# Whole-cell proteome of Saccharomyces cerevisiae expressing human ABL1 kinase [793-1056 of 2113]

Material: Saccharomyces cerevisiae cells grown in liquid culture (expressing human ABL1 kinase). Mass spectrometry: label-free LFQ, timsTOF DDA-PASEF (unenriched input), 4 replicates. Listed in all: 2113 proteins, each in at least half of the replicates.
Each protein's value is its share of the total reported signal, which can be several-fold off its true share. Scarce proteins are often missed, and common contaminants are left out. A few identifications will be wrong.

Rank	Symbol	Protein	Abundance (%)	Found in
793	YAR1	Ankyrin repeat-containing protein YAR1	0.017	4/4
794	RDL2	Thiosulfate sulfurtransferase RDL2, mitochondrial	0.017	4/4
795	YRA1	RNA annealing protein YRA1	0.017	4/4
796	NEW1	[NU+] prion formation protein 1	0.016	4/4
797	CAF16	CCR4-associated factor 16	0.016	4/4
798	IMD4	Inosine-5'-monophosphate dehydrogenase 4	0.016	3/4
799	VPS21	Vacuolar protein sorting-associated protein 21	0.016	3/4
800	YMR027W	Damage-control phosphatase YMR027W	0.016	4/4
801	MRPL40	Large ribosomal subunit protein uL24m	0.016	4/4
802	POB3	FACT complex subunit POB3	0.016	4/4
803	YGR054W	Eukaryotic translation initiation factor 2A	0.016	4/4
804	CRN1	Coronin-like protein	0.016	4/4
805	SOL2	6-phosphogluconolactonase-like protein 2	0.016	4/4
806	TRX3	Thioredoxin-3, mitochondrial	0.016	4/4
807	NUG1	Nuclear GTP-binding protein NUG1	0.016	4/4
808	BCY1	cAMP-dependent protein kinase regulatory subunit	0.016	4/4
809	VAC8	Vacuolar protein 8	0.016	4/4
810	USO1	Intracellular protein transport protein USO1	0.016	4/4
811	NQM1	Transaldolase NQM1	0.016	4/4
812	TY1B-DR5/TY1B-PR2/TY1B-ML1/…	Transposon Ty1-DR5 Gag-Pol polyprotein	0.016	3/4
813	URA6	Uridylate kinase	0.016	4/4
814	SCD6	Protein SCD6	0.015	4/4
815	MRP1	Small ribosomal subunit protein mS43	0.015	4/4
816	MRT4	Ribosome assembly factor MRT4	0.015	4/4
817	AYR1	NADPH-dependent 1-acyldihydroxyacetone phosphate reductase	0.015	4/4
818	RPL22B	Large ribosomal subunit protein eL22B	0.015	2/4
819	CCT3	T-complex protein 1 subunit gamma	0.015	4/4
820	DIG1	Down-regulator of invasive growth 1	0.015	4/4
821	RIB5	Riboflavin synthase	0.015	4/4
822	CIC1	Proteasome-interacting protein CIC1	0.015	4/4
823	MMS2	Ubiquitin-conjugating enzyme variant MMS2	0.015	3/4
824	GET3	ATPase GET3	0.015	4/4
825	PUP2	Proteasome subunit alpha type-5	0.015	4/4
826	OSH7	Oxysterol-binding protein homolog 7	0.015	4/4
827	INP53	Polyphosphatidylinositol phosphatase INP53	0.015	4/4
828	SHS1	Seventh homolog of septin 1	0.015	4/4
829	NUP133	Nucleoporin NUP133	0.015	4/4
830	YHR045W	Putative uncharacterized protein YHR045W	0.015	2/4
831	TOM22	Mitochondrial import receptor subunit TOM22	0.015	3/4
832	NUP2	Nucleoporin NUP2	0.015	4/4
833	CEG1	mRNA-capping enzyme subunit alpha	0.015	4/4
834	MDL2	ATP-dependent permease MDL2, mitochondrial	0.015	3/4
835	NOP2	25S rRNA (cytosine(2870)-C(5))-methyltransferase	0.015	3/4
836	TPD3	Protein phosphatase PP2A regulatory subunit A	0.015	4/4
837	GBP2	Serine/arginine (SR)-type shuttling mRNA binding protein GBP2	0.015	4/4
838	PYC2	Pyruvate carboxylase 2	0.015	4/4
839	RPN8	26S proteasome regulatory subunit RPN8	0.015	4/4
840	DUF1	DUB-associated factor 1	0.015	4/4
841	SDS22	Protein phosphatase 1 regulatory subunit SDS22	0.015	4/4
842	PLB1	Lysophospholipase 1	0.015	4/4
843	KIN1	Serine/threonine protein kinase KIN1	0.015	4/4
844	RCK2	Serine/threonine-protein kinase RCK2	0.015	4/4
845	NAB3	Nuclear polyadenylated RNA-binding protein 3	0.015	4/4
846	RPL42B/RPL42A	Large ribosomal subunit protein eL42B	0.015	4/4
847	TPS2	Trehalose-phosphatase	0.015	4/4
848	LSB3	LAS seventeen-binding protein 3	0.015	4/4
849	SMC1	Structural maintenance of chromosomes protein 1	0.015	3/4
850	VIP1	Inositol hexakisphosphate and diphosphoinositol-pentakisphosphate kinase	0.014	4/4
851	SCL1	Proteasome subunit alpha type-1	0.014	4/4
852	IRC24	Benzil reductase ((S)-benzoin forming) IRC24	0.014	4/4
853	SSO2	Protein SSO2	0.014	4/4
854	APL2	AP-1 complex subunit beta-1	0.014	4/4
855	ECM38	Glutathione hydrolase proenzyme	0.014	3/4
856	CDC53	Cell division control protein 53	0.014	4/4
857	SDH2	Succinate dehydrogenase [ubiquinone] iron-sulfur subunit, mitochondrial	0.014	4/4
858	WHI4	Protein WHI4	0.014	2/4
859	YPK1	Serine/threonine-protein kinase YPK1	0.014	4/4
860	RPC82	DNA-directed RNA polymerase III subunit RPC3	0.014	3/4
861	GRX5	Monothiol glutaredoxin-5, mitochondrial	0.014	4/4
862	HEM15	Ferrochelatase, mitochondrial	0.014	4/4
863	URA7	CTP synthase 1	0.014	4/4
864	PGA2	Processing of GAS1 and ALP protein 2	0.014	4/4
865	CIR2	Probable electron transfer flavoprotein-ubiquinone oxidoreductase, mitochondrial	0.014	4/4
866	DAP2	Dipeptidyl aminopeptidase B	0.014	4/4
867	GSC2	1,3-beta-glucan synthase component GSC2	0.014	4/4
868	HCH1	Hsp90 co-chaperone HCH1	0.014	4/4
869	SWI6	Regulatory protein SWI6	0.014	2/4
870	LSM2	LSM complex subunit LSM2	0.014	3/4
871	STE23	A-factor-processing enzyme	0.014	4/4
872	PIM1	Lon protease homolog, mitochondrial	0.014	4/4
873	CDC28	Cyclin-dependent kinase 1	0.014	4/4
874	CBR1	NADH-cytochrome b5 reductase 1	0.014	4/4
875	YER156C	MYG1 protein YER156C	0.014	4/4
876	TIF4631	Eukaryotic initiation factor 4F subunit p150	0.014	4/4
877	NMT1	Glycylpeptide N-tetradecanoyltransferase	0.014	4/4
878	RFC2	Replication factor C subunit 2	0.014	4/4
879	SLY1	Protein SLY1	0.014	4/4
880	YMC1	Mitochondrial glycine transporter YMC1	0.014	4/4
881	RFA1	Replication factor A protein 1	0.014	4/4
882	TIF34	Eukaryotic translation initiation factor 3 subunit I	0.014	4/4
883	AIP1	Actin-interacting protein 1	0.014	4/4
884	PDR16	Phosphatidylinositol transfer protein PDR16	0.014	4/4
885	KAP95	Importin subunit beta-1	0.014	4/4
886	VPS5	Vacuolar protein sorting-associated protein 5	0.013	4/4
887	DBP3	ATP-dependent RNA helicase DBP3	0.013	4/4
888	SLA1	Actin cytoskeleton-regulatory complex protein SLA1	0.013	4/4
889	ATP11	Protein ATP11, mitochondrial	0.013	3/4
890	EUG1	Protein disulfide-isomerase EUG1	0.013	4/4
891	PRE2	Proteasome subunit beta type-5	0.013	3/4
892	ERR3	Enolase-related protein 3	0.013	3/4
893	SKI2	Antiviral helicase SKI2	0.013	4/4
894	HPT1	Hypoxanthine-guanine phosphoribosyltransferase	0.013	4/4
895	YGR117C	Uncharacterized protein YGR117C	0.013	4/4
896	DOS2	Protein DOS2	0.013	4/4
897	UBP15	Ubiquitin carboxyl-terminal hydrolase 15	0.013	4/4
898	PAR32	Protein PAR32	0.013	4/4
899	SPT16	FACT complex subunit SPT16	0.013	4/4
900	YER134C	Putative magnesium-dependent phosphatase YER134C	0.013	4/4
901	IMG1	Large ribosomal subunit protein bL19m	0.013	4/4
902	UFD1	Ubiquitin fusion degradation protein 1	0.013	4/4
903	PUB1	Nuclear and cytoplasmic polyadenylated RNA-binding protein PUB1	0.013	3/4
904	RCN2	Regulator of calcineurin 2	0.013	4/4
905	FRA1	Putative Xaa-Pro aminopeptidase FRA1	0.013	4/4
906	CGI121	EKC/KEOPS complex subunit CGI121	0.013	4/4
907	MCK1	Protein kinase MCK1	0.013	4/4
908	NUP157	Nucleoporin NUP157	0.013	4/4
909	PMR1	Calcium-transporting ATPase 1	0.013	4/4
910	GDE1	Glycerophosphocholine phosphodiesterase GDE1	0.013	4/4
911	RTT102	Regulator of Ty1 transposition protein 102	0.013	4/4
912	NUM1	Nuclear migration protein NUM1	0.013	4/4
913	ERG9	Squalene synthase ERG9	0.013	4/4
914	ERB1	Ribosome biogenesis protein ERB1	0.013	4/4
915	VPS4	Vacuolar protein sorting-associated protein 4	0.013	4/4
916	AIM45	Probable electron transfer flavoprotein subunit alpha, mitochondrial	0.013	4/4
917	SRP54	Signal recognition particle subunit SRP54	0.013	4/4
918	SLT2	Mitogen-activated protein kinase SLT2/MPK1	0.012	4/4
919	HAT2	Histone acetyltransferase type B subunit 2	0.012	4/4
920	PAL1	Protein PAL1	0.012	4/4
921	TGL1	Sterol esterase TGL1	0.012	4/4
922	MAS2	Mitochondrial-processing peptidase subunit alpha	0.012	4/4
923	PUT2	Delta-1-pyrroline-5-carboxylate dehydrogenase, mitochondrial	0.012	4/4
924	VID27	Vacuolar import and degradation protein 27	0.012	4/4
925	RPL15A	Large ribosomal subunit protein eL15A	0.012	4/4
926	DCP2	m7GpppN-mRNA hydrolase	0.012	4/4
927	NBP2	NAP1-binding protein 2	0.012	3/4
928	COQ5	2-methoxy-6-polyprenyl-1,4-benzoquinol methylase, mitochondrial	0.012	3/4
929	IML2	Inclusion body clearance protein IML2	0.012	4/4
930	YMR124W	Uncharacterized protein YMR124W	0.012	4/4
931	CBP4	Assembly factor CBP4	0.012	4/4
932	YJR096W	Uncharacterized oxidoreductase YJR096W	0.012	4/4
933	MGR1	Mitochondrial inner membrane i-AAA protease supercomplex subunit MGR1	0.012	4/4
934	MNN2	Alpha-1,2-mannosyltransferase MNN2	0.012	4/4
935	GCN3	Translation initiation factor eIF2B subunit alpha	0.012	3/4
936	DID2	Vacuolar protein-sorting-associated protein 46	0.012	4/4
937	RPN6	26S proteasome regulatory subunit RPN6	0.012	4/4
938	YME2	Mitochondrial escape protein 2	0.012	4/4
939	SDS24	Protein SDS24	0.012	3/4
940	ARP8	Actin-like protein ARP8	0.012	4/4
941	FIS1	Mitochondrial fission 1 protein	0.012	3/4
942	NAT3	N-terminal acetyltransferase B complex catalytic subunit NAT3	0.012	4/4
943	NOT3	General negative regulator of transcription subunit 3	0.012	4/4
944	PDX1	Pyruvate dehydrogenase complex protein X component, mitochondrial	0.012	4/4
945	MCT1	Malonyl CoA-acyl carrier protein transacylase, mitochondrial	0.012	3/4
946	MPM1	Mitochondrial peculiar membrane protein 1	0.012	3/4
947	MEX67	mRNA export factor MEX67	0.012	4/4
948	TDH2	Glyceraldehyde-3-phosphate dehydrogenase 2	0.012	3/4
949	CAF20	Cap-associated protein CAF20	0.012	3/4
950	YKR018C	IML2-like protein YKR018C	0.012	4/4
951	BDF1	Bromodomain-containing factor 1	0.012	4/4
952	RTF1	RNA polymerase-associated protein RTF1	0.012	4/4
953	PPN1	Endopolyphosphatase	0.012	4/4
954	TRP4	Anthranilate phosphoribosyltransferase	0.011	4/4
955	GSY2	Glycogen [starch] synthase isoform 2	0.011	4/4
956	ASP1	L-asparaginase 1	0.011	3/4
957	CDC31	Cell division control protein 31	0.011	4/4
958	TUB3	Tubulin alpha-3 chain	0.011	2/4
959	YPT1	GTP-binding protein YPT1	0.011	4/4
960	SOL4	6-phosphogluconolactonase 4	0.011	4/4
961	ERG1	Squalene epoxidase ERG1	0.011	4/4
962	RPA190	DNA-directed RNA polymerase I subunit RPA190	0.011	4/4
963	YAT1	Putative mitochondrial carnitine O-acetyltransferase	0.011	4/4
964	CBF1	Centromere-binding protein 1	0.011	4/4
965	KRE9	Cell wall synthesis protein KRE9	0.011	4/4
966	EMI2	Putative glucokinase-2	0.011	4/4
967	BCR-ABL_p210		0.011	4/4
968	SCJ1	DnaJ-related protein SCJ1	0.011	4/4
969	CYC1	Cytochrome c isoform 1	0.011	4/4
970	PEX19	Peroxisomal membrane protein import receptor PEX19	0.011	4/4
971	OXP1	5-oxoprolinase	0.011	4/4
972	CDC11	Cell division control protein 11	0.011	3/4
973	SLA2	Protein SLA2	0.011	4/4
974	RRB1	Ribosome assembly protein RRB1	0.011	3/4
975	NCL1	Multisite-specific tRNA:(cytosine-C(5))-methyltransferase	0.011	4/4
976	CAJ1	Protein CAJ1	0.011	4/4
977	MSS51	Protein MSS51, mitochondrial	0.011	4/4
978	BDH1	(R,R)-butanediol dehydrogenase	0.011	4/4
979	ARX1	Probable metalloprotease ARX1	0.011	4/4
980	TY2B-C/TY2B-GR1/TY2B-LR2/…	Transposon Ty2-C Gag-Pol polyprotein	0.011	4/4
981	RPL1B/RPL1A	Large ribosomal subunit protein uL1B	0.011	3/4
982	MYO3	Myosin-3	0.011	4/4
983	VTI1	t-SNARE VTI1	0.011	4/4
984	SEC26	Coatomer subunit beta	0.011	4/4
985	NAT1	N-terminal acetyltransferase A complex subunit NAT1	0.011	4/4
986	NET1	Nucleolar protein NET1	0.011	4/4
987	GYP7	GTPase-activating protein GYP7	0.011	4/4
988	GPP2	Glycerol-1-phosphate phosphohydrolase 2	0.011	2/4
989	CMK2	Calcium/calmodulin-dependent protein kinase II	0.011	4/4
990	LPD1	Dihydrolipoyl dehydrogenase, mitochondrial	0.011	4/4
991	ISN1	IMP-specific 5'-nucleotidase 1	0.011	4/4
992	SUB1	RNA polymerase II transcriptional coactivator SUB1	0.011	4/4
993	CAB2	Phosphopantothenate--cysteine ligase CAB2	0.011	4/4
994	CTT1	Catalase T	0.011	4/4
995	YPT7	Ypt/Rab-type GTPase YPT7	0.011	3/4
996	CCR4	CCR4-Not complex 3'-5'-exoribonuclease subunit Ccr4	0.011	4/4
997	GPA2	Guanine nucleotide-binding protein alpha-2 subunit	0.011	4/4
998	LCB1	Serine palmitoyltransferase 1	0.01	4/4
999	NUP60	Nucleoporin NUP60	0.01	4/4
1000	GDH3	NADP-specific glutamate dehydrogenase 2	0.01	4/4
1001	TIP20	Protein transport protein TIP20	0.01	4/4
1002	UBX4	UBX domain-containing protein 4	0.01	4/4
1003	RSP5	E3 ubiquitin-protein ligase RSP5	0.01	4/4
1004	TPS3	Trehalose synthase complex regulatory subunit TPS3	0.01	4/4
1005	NCB2	Negative cofactor 2 complex subunit beta	0.01	4/4
1006	PRS1	Ribose-phosphate pyrophosphokinase 1	0.01	4/4
1007	RTS1	Serine/threonine-protein phosphatase 2A 56 kDa regulatory subunit delta isoform	0.01	4/4
1008	SPT5	Transcription elongation factor SPT5	0.01	4/4
1009	THI20	Hydroxymethylpyrimidine/phosphomethylpyrimidine kinase THI20	0.01	4/4
1010	RFS1	Protein RFS1	0.01	3/4
1011	YMR295C	Uncharacterized protein YMR295C	0.01	4/4
1012	YFH1	Frataxin homolog, mitochondrial	0.01	3/4
1013	FAA2	Long-chain-fatty-acid--CoA ligase 2	0.01	4/4
1014	YNR066C	Uncharacterized membrane glycoprotein YNR066C	0.01	4/4
1015	SRP68	Signal recognition particle subunit SRP68	0.01	4/4
1016	MIC19	MICOS complex subunit MIC19	0.01	4/4
1017	CNS1	Hsp70/Hsp90 co-chaperone CNS1	0.0099	4/4
1018	UTP10	U3 small nucleolar RNA-associated protein 10	0.0099	4/4
1019	AAP1	Alanine/arginine aminopeptidase	0.0099	4/4
1020	GYP5	GTPase-activating protein GYP5	0.0099	4/4
1021	SVF1	Ceramide-binding protein SVF1	0.0098	3/4
1022	DLD2	D-2-hydroxyglutarate--pyruvate transhydrogenase DLD2	0.0098	4/4
1023	MPD1	Protein disulfide-isomerase MPD1	0.0098	4/4
1024	MGM101	Mitochondrial genome maintenance protein MGM101	0.0098	4/4
1025	TCP1	T-complex protein 1 subunit alpha	0.0098	4/4
1026	YJL133C-A	Uncharacterized protein YJL133C-A	0.0098	3/4
1027	PCC1	EKC/KEOPS complex subunit PCC1	0.0098	4/4
1028	SDT1	Suppressor of disruption of TFIIS	0.0098	4/4
1029	CDC39	General negative regulator of transcription subunit 1	0.0098	4/4
1030	MED6	Mediator of RNA polymerase II transcription subunit 6	0.0098	3/4
1031	GLC3	1,4-alpha-glucan-branching enzyme	0.0097	3/4
1032	STE20	Serine/threonine-protein kinase STE20	0.0097	4/4
1033	CCT6	T-complex protein 1 subunit zeta	0.0097	4/4
1034	PIN4	RNA-binding protein PIN4	0.0097	4/4
1035	APT1	Adenine phosphoribosyltransferase 1	0.0097	3/4
1036	ESS1	Peptidyl-prolyl cis-trans isomerase ESS1	0.0097	4/4
1037	VMA7	V-type proton ATPase subunit F	0.0097	3/4
1038	FMS1	Polyamine oxidase FMS1	0.0097	4/4
1039	SDS23	Protein SDS23	0.0097	3/4
1040	RPA49	DNA-directed RNA polymerase I subunit RPA49	0.0097	4/4
1041	RFA2	Replication factor A protein 2	0.0097	4/4
1042	YPS3	Aspartic proteinase yapsin-3	0.0096	3/4
1043	CBP6	Cytochrome B pre-mRNA-processing protein 6	0.0096	3/4
1044	CYM1	Presequence protease, mitochondrial	0.0096	4/4
1045	PUS7	Multisubstrate pseudouridine synthase 7	0.0096	4/4
1046	VTC2	Vacuolar transporter chaperone complex subunit 2	0.0095	4/4
1047	RTT106	Histone chaperone RTT106	0.0095	4/4
1048	GLO3	ADP-ribosylation factor GTPase-activating protein GLO3	0.0095	4/4
1049	YOR020W-A	Uncharacterized protein YOR020W-A	0.0095	3/4
1050	RAS2	Ras-like protein 2	0.0095	4/4
1051	UTR4	Enolase-phosphatase E1	0.0095	3/4
1052	PAC10	Prefoldin subunit 3	0.0094	3/4
1053	POL1	DNA polymerase alpha catalytic subunit A	0.0094	2/4
1054	YBR056W	Uncharacterized glycosyl hydrolase YBR056W	0.0094	4/4
1055	VPS60	Vacuolar protein-sorting-associated protein 60	0.0094	3/4
1056	TPA1	Prolyl 3,4-dihydroxylase TPA1	0.0094	3/4